**Proteome of primary human foreskin fibroblasts cultured in high-glucose medium (vehicle control) (1 to 322 of 3547)**

Fibroblasts isolated from healthy human foreskin were grown in high-glucose DMEM, serum-starved in 0.25% fetal bovine serum and exposed for 24 hours to the vehicle alone (0.1% DMSO). They are the untreated reference for a study of TOP-N53, a compound that both releases nitric oxide and inhibits phosphodiesterase 5 and so raises cGMP, tested as a possible wound-healing aid. Whole-cell lysates were analysed by label-free mass spectrometry.

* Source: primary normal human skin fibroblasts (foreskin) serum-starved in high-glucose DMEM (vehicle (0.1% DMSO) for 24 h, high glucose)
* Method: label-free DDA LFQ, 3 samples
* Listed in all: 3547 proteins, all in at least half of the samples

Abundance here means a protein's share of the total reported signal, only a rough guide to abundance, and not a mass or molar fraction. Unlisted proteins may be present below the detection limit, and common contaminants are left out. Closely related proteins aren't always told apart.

| Gene name | Accession | Protein name | Amount (ppm) |
| --- | --- | --- | --- |
| VIM | P08670 | Vimentin | 41000 |
| ACTG1 | P63261 | Actin, cytoplasmic 2 | 27000 |
| FLNA | P21333 | Filamin-A | 20000 |
| AHNAK | Q09666 | Neuroblast differentiation-associated protein AHNAK | 19000 |
| MYH9 | P35579 | Myosin-9 | 18000 |
| ANXA2/ANXA2P2 | P07355 | Annexin A2 | 13000 |
| PLEC | Q15149 | Plectin | 12000 |
| PKM | P14618 | Pyruvate kinase PKM | 12000 |
| LMNA | P02545 | Prelamin-A/C | 11000 |
| GAPDH | P04406 | Glyceraldehyde-3-phosphate dehydrogenase | 11000 |
| TUBA1A/TUBA3E | Q71U36 | Tubulin alpha-1A chain | 9900 |
| TUBB4B | P68371 | Tubulin beta-4B chain | 9300 |
| ACTN4 | O43707 | Alpha-actinin-4 | 8800 |
| ANXA1 | P04083 | Annexin A1 | 8700 |
| ANXA5 | P08758 | Annexin A5 | 8500 |
| EEF1A1/EEF1A1P5 | P68104 | Elongation factor 1-alpha 1 | 8200 |
| LDHA | P00338 | L-lactate dehydrogenase A chain | 7500 |
| LGALS1 | P09382 | Galectin-1 | 7500 |
| TLN1 | Q9Y490 | Talin-1 | 7300 |
| H4C1 | P62805 | Histone H4 | 6300 |
| ENO1 | P06733 | Alpha-enolase | 5700 |
| EEF2 | P13639 | Elongation factor 2 | 5700 |
| MSN | P26038 | Moesin | 5300 |
| CLTC | Q00610 | Clathrin heavy chain 1 | 5300 |
| HSPA8 | P11142 | Heat shock cognate 71 kDa protein | 5200 |
| P4HB | P07237 | Protein disulfide-isomerase | 5200 |
| HSPA5 | P11021 | Endoplasmic reticulum chaperone BiP | 4700 |
| TAGLN | Q01995 | Transgelin | 4700 |
| VCL | P18206 | Vinculin | 4700 |
| HSP90B1 | P14625 | Endoplasmin | 4600 |
| H2BC13/H2BC14/H2BC15/… | Q99880 | Histone H2B type 1-L | 4400 |
| ANXA6 | P08133 | Annexin A6 | 4300 |
| ACTN1 | P12814 | Alpha-actinin-1 | 4200 |
| SERPINH1 | P50454 | Serpin H1 | 4100 |
| PPIA | P62937 | Peptidyl-prolyl cis-trans isomerase A | 4100 |
| CFL1 | P23528 | Cofilin-1 | 4000 |
| HSP90AA1 | P07900 | Heat shock protein HSP 90-alpha | 4000 |
| TKT | P29401 | Transketolase | 3800 |
| ALDOA | P04075 | Fructose-bisphosphate aldolase A | 3800 |
| ALDH1A1 | P00352 | Aldehyde dehydrogenase 1A1 | 3700 |
| H2AC14/H2AC12/H2AJ/… | Q99878 | Histone H2A type 1-J | 3700 |
| PFN1 | P07737 | Profilin-1 | 3700 |
| DYNC1H1 | Q14204 | Cytoplasmic dynein 1 heavy chain 1 | 3600 |
| YWHAE | P62258 | 14-3-3 protein epsilon | 3600 |
| ANPEP | P15144 | Aminopeptidase N | 3500 |
| PDIA3 | P30101 | Protein disulfide-isomerase A3 | 3500 |
| TPI1 | P60174 | Triosephosphate isomerase | 3500 |
| YWHAZ | P63104 | 14-3-3 protein zeta/delta | 3500 |
| PPIB | P23284 | Peptidyl-prolyl cis-trans isomerase B | 3300 |
| CKAP4 | Q07065 | Cytoskeleton-associated protein 4 | 3200 |
| VCP | P55072 | Transitional endoplasmic reticulum ATPase | 3100 |
| MYL6 | P60660 | Myosin light polypeptide 6 | 3000 |
| PRDX1 | Q06830 | Peroxiredoxin-1 | 3000 |
| TPM4 | P67936 | Tropomyosin alpha-4 chain | 2800 |
| TAGLN2 | P37802 | Transgelin-2 | 2800 |
| IQGAP1 | P46940 | Ras GTPase-activating-like protein IQGAP1 | 2700 |
| S100A6 | P06703 | Protein S100-A6 | 2500 |
| ACTA2/ACTG2 | P62736 | Actin, aortic smooth muscle | 2400 |
| ATP5F1B | P06576 | ATP synthase F(1) complex subunit beta, mitochondrial | 2400 |
| HNRNPA2B1 | P22626 | Heterogeneous nuclear ribonucleoproteins A2/B1 | 2400 |
| PRKDC | P78527 | DNA-dependent protein kinase catalytic subunit | 2400 |
| GANAB | Q14697 | Neutral alpha-glucosidase AB | 2400 |
| KRT7 | P08729 | Keratin, type II cytoskeletal 7 | 2300 |
| CALD1 | Q05682 | Caldesmon | 2300 |
| HSP90AB1 | P08238 | Heat shock protein HSP 90-beta | 2300 |
| FN1 | P02751 | Fibronectin | 2300 |
| FASN | P49327 | Fatty acid synthase | 2300 |
| CAP1 | Q01518 | Adenylyl cyclase-associated protein 1 | 2200 |
| CALR | P27797 | Calreticulin | 2200 |
| TUBB | P07437 | Tubulin beta chain | 2200 |
| H3-7 | Q5TEC6 | Histone H3-7 | 2200 |
| LDHB | P07195 | L-lactate dehydrogenase B chain | 2100 |
| PGK1 | P00558 | Phosphoglycerate kinase 1 | 2100 |
| COL6A3 | P12111 | Collagen alpha-3(VI) chain | 2100 |
| HSPB1 | P04792 | Heat shock protein beta-1 | 2000 |
| MYO1C | O00159 | Unconventional myosin-Ic | 2000 |
| HNRNPK | P61978 | Heterogeneous nuclear ribonucleoprotein K | 1900 |
| ATP5F1A | P25705 | ATP synthase F(1) complex subunit alpha, mitochondrial | 1900 |
| S100A11 | P31949 | Protein S100-A11 | 1900 |
| HSPD1 | P10809 | 60 kDa heat shock protein, mitochondrial | 1900 |
| CALM1 | P62158 | Calmodulin | 1900 |
| UBA1 | P22314 | Ubiquitin-like modifier-activating enzyme 1 | 1900 |
| TUBA1C | Q9BQE3 | Tubulin alpha-1C chain | 1900 |
| TPM1 | P09493 | Tropomyosin alpha-1 chain | 1800 |
| EIF4A1 | P60842 | Eukaryotic initiation factor 4A-I | 1800 |
| GDI2 | P50395 | Rab GDP dissociation inhibitor beta | 1800 |
| KPNB1 | Q14974 | Importin subunit beta-1 | 1700 |
| S100A4 | P26447 | Protein S100-A4 | 1700 |
| G6PD | P11413 | Glucose-6-phosphate 1-dehydrogenase | 1700 |
| UGDH | O60701 | UDP-glucose 6-dehydrogenase | 1700 |
| CAVIN1 | Q6NZI2 | Caveolae-associated protein 1 | 1700 |
| TMSB4X | P62328 | Thymosin beta-4 | 1700 |
| PRDX6 | P30041 | Peroxiredoxin-6 | 1600 |
| RNH1 | P13489 | Ribonuclease inhibitor | 1600 |
| ITGB1 | P05556 | Integrin beta-1 | 1600 |
| EHD2 | Q9NZN4 | EH domain-containing protein 2 | 1600 |
| SLC25A6 | P12236 | ADP/ATP translocase 3 | 1600 |
| RPS3 | P23396 | Small ribosomal subunit protein uS3 | 1600 |
| NME2/NME2P1 | P22392 | Nucleoside diphosphate kinase B | 1600 |
| MYOF | Q9NZM1 | Myoferlin | 1600 |
| SPTAN1 | Q13813 | Spectrin alpha chain, non-erythrocytic 1 | 1600 |
| FLNB | O75369 | Filamin-B | 1600 |
| COL1A1 | P02452 | Collagen alpha-1(I) chain | 1500 |
| HSPA1B/HSPA1A | P0DMV9 | Heat shock 70 kDa protein 1B | 1500 |
| RPL4 | P36578 | Large ribosomal subunit protein uL4 | 1500 |
| EEF1G | P26641 | Elongation factor 1-gamma | 1500 |
| MDH2 | P40926 | Malate dehydrogenase, mitochondrial | 1500 |
| FSCN1 | Q16658 | Fascin | 1500 |
| RPL6 | Q02878 | Large ribosomal subunit protein eL6 | 1400 |
| PGAM1 | P18669 | Phosphoglycerate mutase 1 | 1400 |
| CALU | O43852 | Calumenin | 1400 |
| MYL12A/MYL12B | P19105 | Myosin regulatory light chain 12A | 1400 |
| GSN | P06396 | Gelsolin | 1400 |
| TXN | P10599 | Thioredoxin | 1400 |
| HNRNPU | Q00839 | Heterogeneous nuclear ribonucleoprotein U | 1400 |
| PDIA6 | Q15084 | Protein disulfide-isomerase A6 | 1400 |
| MVP | Q14764 | Major vault protein | 1400 |
| MAP4 | P27816 | Microtubule-associated protein 4 | 1400 |
| CTSB | P07858 | Cathepsin B | 1300 |
| PLS3 | P13797 | Plastin-3 | 1300 |
| UCHL1 | P09936 | Ubiquitin carboxyl-terminal hydrolase isozyme L1 | 1300 |
| TNC | P24821 | Tenascin | 1300 |
| RACK1 | P63244 | Small ribosomal subunit protein RACK1 | 1300 |
| HNRNPA1/HNRNPA1L2 | P09651 | Heterogeneous nuclear ribonucleoprotein A1 | 1300 |
| HNRNPM | P52272 | Heterogeneous nuclear ribonucleoprotein M | 1300 |
| CAV1 | Q03135 | Caveolin-1 | 1300 |
| NPM1 | P06748 | Nucleophosmin | 1300 |
| WDR1 | O75083 | WD repeat-containing protein 1 | 1300 |
| ACLY | P53396 | ATP-citrate synthase | 1300 |
| RPSA | P08865 | Small ribosomal subunit protein uS2 | 1200 |
| CLIC1 | O00299 | Chloride intracellular channel protein 1 | 1200 |
| ITGA2 | P17301 | Integrin alpha-2 | 1200 |
| CYB5R3 | P00387 | NADH-cytochrome b5 reductase 3 | 1200 |
| SPTBN1 | Q01082 | Spectrin beta chain, non-erythrocytic 1 | 1200 |
| ACTR3 | P61158 | Actin-related protein 3 | 1200 |
| TUBB6 | Q9BUF5 | Tubulin beta-6 chain | 1200 |
| RRBP1 | Q9P2E9 | Ribosome-binding protein 1 | 1200 |
| PPP2R1A | P30153 | Serine/threonine-protein phosphatase 2A 65 kDa regulatory subunit A alpha isoform | 1200 |
| PSAP | P07602 | Prosaposin | 1200 |
| GSTP1 | P09211 | Glutathione S-transferase P | 1200 |
| DPYSL2 | Q16555 | Dihydropyrimidinase-related protein 2 | 1200 |
| RPN1 | P04843 | Dolichyl-diphosphooligosaccharide--protein glycosyltransferase subunit 1 | 1200 |
| LRP1 | Q07954 | Prolow-density lipoprotein receptor-related protein 1 | 1100 |
| SND1 | Q7KZF4 | Staphylococcal nuclease domain-containing protein 1 | 1100 |
| SYNCRIP | O60506 | Heterogeneous nuclear ribonucleoprotein Q | 1100 |
| PLIN3 | O60664 | Perilipin-3 | 1100 |
| NCL | P19338 | Nucleolin | 1100 |
| PHGDH | O43175 | D-3-phosphoglycerate dehydrogenase | 1100 |
| XRCC6 | P12956 | X-ray repair cross-complementing protein 6 | 1100 |
| CCT8 | P50990 | T-complex protein 1 subunit theta | 1100 |
| RPLP2 | P05387 | Large ribosomal subunit protein P2 | 1100 |
| PDIA4 | P13667 | Protein disulfide-isomerase A4 | 1100 |
| GPI | P06744 | Glucose-6-phosphate isomerase | 1100 |
| TGM2 | P21980 | Protein-glutamine gamma-glutamyltransferase 2 | 1100 |
| RPLP0/RPLP0P6 | P05388 | Large ribosomal subunit protein uL10 | 1100 |
| COPG1 | Q9Y678 | Coatomer subunit gamma-1 | 1100 |
| COPA | P53621 | Coatomer subunit alpha | 1100 |
| MAP1B | P46821 | Microtubule-associated protein 1B | 1100 |
| RAN | P62826 | GTP-binding nuclear protein Ran | 1100 |
| RPS3A | P61247 | Small ribosomal subunit protein eS1 | 1100 |
| IPO5 | O00410 | Importin-5 | 1100 |
| FKBP10 | Q96AY3 | Peptidyl-prolyl cis-trans isomerase FKBP10 | 1100 |
| RPS4X | P62701 | Small ribosomal subunit protein eS4, X isoform | 1100 |
| RTN4 | Q9NQC3 | Reticulon-4 | 1100 |
| FHL1 | Q13642 | Four and a half LIM domains protein 1 | 1100 |
| RPS2 | P15880 | Small ribosomal subunit protein uS5 | 1100 |
| CAND1 | Q86VP6 | Cullin-associated NEDD8-dissociated protein 1 | 1100 |
| TXNDC5 | Q8NBS9 | Thioredoxin domain-containing protein 5 | 1000 |
| CANX | P27824 | Calnexin | 1000 |
| RPS9 | P46781 | Small ribosomal subunit protein uS4 | 1000 |
| COL1A2 | P08123 | Collagen alpha-2(I) chain | 1000 |
| CCT2 | P78371 | T-complex protein 1 subunit beta | 1000 |
| EHD1 | Q9H4M9 | EH domain-containing protein 1 | 1000 |
| MYH10 | P35580 | Myosin-10 | 1000 |
| DHX9 | Q08211 | ATP-dependent RNA helicase A | 1000 |
| RPS18 | P62269 | Small ribosomal subunit protein uS13 | 1000 |
| TMSB10 | P63313 | Thymosin beta-10 | 1000 |
| ARF1/ARF3 | P84077 | ADP-ribosylation factor 1 | 1000 |
| TALDO1 | P37837 | Transaldolase | 1000 |
| RPL3 | P39023 | Large ribosomal subunit protein uL3 | 990 |
| CD44 | P16070 | CD44 antigen | 980 |
| RPS12 | P25398 | Small ribosomal subunit protein eS12 | 970 |
| SFPQ | P23246 | Splicing factor, proline- and glutamine-rich | 960 |
| DDX39B | Q13838 | Spliceosome RNA helicase DDX39B | 950 |
| CSE1L | P55060 | Exportin-2 | 950 |
| HSPA9 | P38646 | Stress-70 protein, mitochondrial | 930 |
| AP2A1 | O95782 | AP-2 complex subunit alpha-1 | 920 |
| HNRNPC | P07910 | Heterogeneous nuclear ribonucleoproteins C1/C2 | 920 |
| CCT3 | P49368 | T-complex protein 1 subunit gamma | 910 |
| GCN1 | Q92616 | Stalled ribosome sensor GCN1 | 910 |
| HDLBP | Q00341 | Vigilin | 900 |
| AKR1B1 | P15121 | Aldo-keto reductase family 1 member B1 | 900 |
| KRT19 | P08727 | Keratin, type I cytoskeletal 19 | 890 |
| RPL7 | P18124 | Large ribosomal subunit protein uL30 | 890 |
| LASP1 | Q14847 | LIM and SH3 domain protein 1 | 890 |
| ATP1A1 | P05023 | Sodium/potassium-transporting ATPase subunit alpha-1 | 890 |
| THY1 | P04216 | Thy-1 membrane glycoprotein | 880 |
| XRCC5 | P13010 | X-ray repair cross-complementing protein 5 | 880 |
| ZYX | Q15942 | Zyxin | 870 |
| EZR | P15311 | Ezrin | 870 |
| HNRNPD | Q14103 | Heterogeneous nuclear ribonucleoprotein D0 | 860 |
| AP2B1 | P63010 | AP-2 complex subunit beta | 860 |
| EIF5A/EIF5AL1 | P63241 | Eukaryotic translation initiation factor 5A-1 | 860 |
| SEPTIN2 | Q15019 | Septin-2 | 860 |
| RHOA | P61586 | Transforming protein RhoA | 850 |
| ARPC2 | O15144 | Actin-related protein 2/3 complex subunit 2 | 850 |
| CAPN2 | P17655 | Calpain-2 catalytic subunit | 850 |
| YWHAQ | P27348 | 14-3-3 protein theta | 840 |
| PCBP1 | Q15365 | Poly(rC)-binding protein 1 | 840 |
| PRKCSH | P14314 | Glucosidase 2 subunit beta | 840 |
| HNRNPA3 | P51991 | Heterogeneous nuclear ribonucleoprotein A3 | 840 |
| EEF1D | P29692 | Elongation factor 1-delta | 830 |
| PTBP1 | P26599 | Polypyrimidine tract-binding protein 1 | 830 |
| ARPC4 | P59998 | Actin-related protein 2/3 complex subunit 4 | 830 |
| RPL7A | P62424 | Large ribosomal subunit protein eL8 | 830 |
| GNAI2 | P04899 | Guanine nucleotide-binding protein G(i) subunit alpha-2 | 830 |
| CTSD | P07339 | Cathepsin D | 830 |
| CLIC4 | Q9Y696 | Chloride intracellular channel protein 4 | 830 |
| CCT7 | Q99832 | T-complex protein 1 subunit eta | 820 |
| TCP1 | P17987 | T-complex protein 1 subunit alpha | 820 |
| CCT5 | P48643 | T-complex protein 1 subunit epsilon | 810 |
| RPS8 | P62241 | Small ribosomal subunit protein eS8 | 810 |
| COPB1 | P53618 | Coatomer subunit beta | 800 |
| ESYT1 | Q9BSJ8 | Extended synaptotagmin-1 | 800 |
| PPP1CA | P62136 | Serine/threonine-protein phosphatase PP1-alpha catalytic subunit | 800 |
| ILF3 | Q12906 | Interleukin enhancer-binding factor 3 | 800 |
| COL12A1 | Q99715 | Collagen alpha-1(XII) chain | 800 |
| HYOU1 | Q9Y4L1 | Hypoxia up-regulated protein 1 | 800 |
| CCT4 | P50991 | T-complex protein 1 subunit delta | 800 |
| PABPC1/PABPC3 | P11940 | Polyadenylate-binding protein 1 | 790 |
| LRRC59 | Q96AG4 | Leucine-rich repeat-containing protein 59 | 790 |
| ATP2B4 | P23634 | Plasma membrane calcium-transporting ATPase 4 | 790 |
| GARS1 | P41250 | Glycine--tRNA ligase | 790 |
| RPS13 | P62277 | Small ribosomal subunit protein uS15 | 790 |
| CORO1C | Q9ULV4 | Coronin-1C | 790 |
| TGFBI | Q15582 | Transforming growth factor-beta-induced protein ig-h3 | 790 |
| SEPTIN9 | Q9UHD8 | Septin-9 | 780 |
| PDCD6IP | Q8WUM4 | Programmed cell death 6-interacting protein | 780 |
| MIF | P14174 | Macrophage migration inhibitory factor | 770 |
| HADHA | P40939 | Trifunctional enzyme subunit alpha, mitochondrial | 770 |
| TUBB2A | Q13885 | Tubulin beta-2A chain | 770 |
| KRT18 | P05783 | Keratin, type I cytoskeletal 18 | 770 |
| RPL13 | P26373 | Large ribosomal subunit protein eL13 | 770 |
| H1-2 | P16403 | Histone H1.2 | 770 |
| RPN2 | P04844 | Dolichyl-diphosphooligosaccharide--protein glycosyltransferase subunit 2 | 770 |
| SEC31A | O94979 | Protein transport protein Sec31A | 760 |
| PSMD2 | Q13200 | 26S proteasome non-ATPase regulatory subunit 2 | 760 |
| PARK7 | Q99497 | Parkinson disease protein 7 | 760 |
| FERMT2 | Q96AC1 | Fermitin family homolog 2 | 760 |
| ANXA11 | P50995 | Annexin A11 | 760 |
| VDAC1 | P21796 | Non-selective voltage-gated ion channel VDAC1 | 750 |
| RAB1A | P62820 | Ras-related protein Rab-1A | 740 |
| AARS1 | P49588 | Alanine--tRNA ligase, cytoplasmic | 740 |
| GNB1 | P62873 | Guanine nucleotide-binding protein G(I)/G(S)/G(T) subunit beta-1 | 740 |
| RPL18 | Q07020 | Large ribosomal subunit protein eL18 | 740 |
| TIMP3 | P35625 | Metalloproteinase inhibitor 3 | 740 |
| RPL5 | P46777 | Large ribosomal subunit protein uL18 | 730 |
| CD59 | P13987 | CD59 glycoprotein | 730 |
| RPS11 | P62280 | Small ribosomal subunit protein uS17 | 730 |
| HSPA4 | P34932 | Heat shock 70 kDa protein 4 | 720 |
| SURF4 | O15260 | Surfeit locus protein 4 | 720 |
| RPS7 | P62081 | Small ribosomal subunit protein eS7 | 720 |
| RAP1B/RAP1BL | P61224 | Ras-related protein Rap-1b | 710 |
| HNRNPH1 | P31943 | Heterogeneous nuclear ribonucleoprotein H | 710 |
| CCT6A | P40227 | T-complex protein 1 subunit zeta | 710 |
| CAPNS1 | P04632 | Calpain small subunit 1 | 710 |
| ARPC1B | O15143 | Actin-related protein 2/3 complex subunit 1B | 710 |
| AKAP12 | Q02952 | A-kinase anchor protein 12 | 700 |
| MDH1 | P40925 | Malate dehydrogenase, cytoplasmic | 700 |
| ACADVL | P49748 | Very long-chain specific acyl-CoA dehydrogenase, mitochondrial | 690 |
| AKR1C1 | Q04828 | Aldo-keto reductase family 1 member C1 | 690 |
| ATP2A2 | P16615 | Sarcoplasmic/endoplasmic reticulum calcium ATPase 2 | 690 |
| EPRS1 | P07814 | Bifunctional glutamate/proline--tRNA ligase | 690 |
| UBA52 | P62987 | Ubiquitin-ribosomal protein eL40 fusion protein | 680 |
| VAT1 | Q99536 | Synaptic vesicle membrane protein VAT-1 homolog | 680 |
| CSRP1 | P21291 | Cysteine and glycine-rich protein 1 | 680 |
| COL6A1 | P12109 | Collagen alpha-1(VI) chain | 680 |
| DDX17 | Q92841 | Probable ATP-dependent RNA helicase DDX17 | 680 |
| KIF5B | P33176 | Kinesin-1 heavy chain | 680 |
| NIBAN2 | Q96TA1 | Protein Niban 2 | 680 |
| DSTN | P60981 | Destrin | 680 |
| RPS5 | P46782 | Small ribosomal subunit protein uS7 | 670 |
| SEPTIN11 | Q9NVA2 | Septin-11 | 670 |
| SLC25A3 | Q00325 | Solute carrier family 25 member 3 | 670 |
| GSTO1 | P78417 | Glutathione S-transferase omega-1 | 670 |
| RPS19 | P39019 | Small ribosomal subunit protein eS19 | 670 |
| EIF3A | Q14152 | Eukaryotic translation initiation factor 3 subunit A | 670 |
| RPL12 | P30050 | Large ribosomal subunit protein uL11 | 670 |
| ARHGDIA | P52565 | Rho GDP-dissociation inhibitor 1 | 660 |
| ADH5 | P11766 | Alcohol dehydrogenase class-3 | 660 |
| LGALS3 | P17931 | Galectin-3 | 660 |
| RCN3 | Q96D15 | Reticulocalbin-3 | 660 |
| RPS16 | P62249 | Small ribosomal subunit protein uS9 | 660 |
| DDX3X | O00571 | ATP-dependent RNA helicase DDX3X | 650 |
| NONO | Q15233 | Non-POU domain-containing octamer-binding protein | 650 |
| HK1 | P19367 | Hexokinase-1 | 650 |
| CAPN1 | P07384 | Calpain-1 catalytic subunit | 650 |
| HMGB1/HMGB1P1 | P09429 | High mobility group protein B1 | 650 |
| CNN2 | Q99439 | Calponin-2 | 650 |
| SEPTIN7 | Q16181 | Septin-7 | 640 |
| XPO1 | O14980 | Exportin-1 | 640 |
| MATR3 | P43243 | Matrin-3 | 640 |
| CTNNA1 | P35221 | Catenin alpha-1 | 640 |
| PRDX2 | P32119 | Peroxiredoxin-2 | 640 |
| NT5E | P21589 | 5'-nucleotidase | 640 |
| PFKP | Q01813 | ATP-dependent 6-phosphofructokinase, platelet type | 630 |
| YWHAG | P61981 | 14-3-3 protein gamma | 620 |
| VDAC2 | P45880 | Non-selective voltage-gated ion channel VDAC2 | 620 |
| CBR1 | P16152 | Carbonyl reductase [NADPH] 1 | 620 |
| RPL15 | P61313 | Large ribosomal subunit protein eL15 | 620 |
| NQO1 | P15559 | NAD(P)H dehydrogenase [quinone] 1 | 620 |
| PEBP1 | P30086 | Phosphatidylethanolamine-binding protein 1 | 610 |
| PRDX5 | P30044 | Peroxiredoxin-5, mitochondrial | 610 |
| STIP1 | P31948 | Stress-induced-phosphoprotein 1 | 610 |
| CRYAB | P02511 | Alpha-crystallin B chain | 610 |
| COPB2 | P35606 | Coatomer subunit beta' | 610 |
| SEC23A | Q15436 | Protein transport protein Sec23A | 610 |
| PGD | P52209 | 6-phosphogluconate dehydrogenase, decarboxylating | 600 |
| CAVIN3 | Q969G5 | Caveolae-associated protein 3 | 600 |
| IPO7 | O95373 | Importin-7 | 600 |
| EIF4G1 | Q04637 | Eukaryotic translation initiation factor 4 gamma 1 | 590 |
| ACTR2 | P61160 | Actin-related protein 2 | 590 |

Vimentin, the intermediate filament typical of mesenchymal cells, ranks first. It is followed by actin, filamin-A, AHNAK and myosin-9, with plectin close behind, which reflects the stress-fibre and adhesion machinery of spread, adherent fibroblasts. The collagen chaperone Serpin H1 (HSP47), prolyl-hydroxylase subunit P4HB and aminopeptidase N (CD13) also rank high, in line with active collagen-producing stromal cells. The three replicates are repeat cultures of cells from a single donor, not separate individuals.